Title: Bacillus subtilis queD, 6-carboxy-5,6,7,8-tetrahydropterin synthase [O31676]

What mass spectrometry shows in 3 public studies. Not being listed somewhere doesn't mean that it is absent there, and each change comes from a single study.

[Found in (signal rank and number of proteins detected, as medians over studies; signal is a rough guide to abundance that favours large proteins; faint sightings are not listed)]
  cultured cells	no. 1000 of 1900 (2 studies, 860 to 1200)
  pellicle biofilm	no. 1300 of 2500 (1 study)

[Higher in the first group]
  rsbRA and rsbS stop codons with other stressosome component deletions vs wild type, untreated — Bacillus subtilis PY79 cells with stop codons in rsbRA and rsbS and deletion of other stressosome components vs Bacillus subtilis PY79 wild-type cells — 1.7× (n=3)
  15 min at 54 °C vs before heat shock, wild type — Bacillus subtilis cultures grown in LB medium at 37 °C — 2.8× (n=3)
  20 h vs 8 h of biofilm growth — pellicle biofilm of Bacillus subtilis NCIB 3610 — 2× (n=3)

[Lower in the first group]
  3% ethanol (60 min) vs untreated, in stressosome deletion strain — Bacillus subtilis PY79 cells with clean deletion of rsbRA-rsbS and all other stressosome components — 2.5× (n=3)
  3% ethanol (60 min) vs untreated, in rsbRA/rsbS stop-codon strain — Bacillus subtilis PY79 cells with stop codons in rsbRA and rsbS and deletion of other stressosome components — 1.8× (n=3)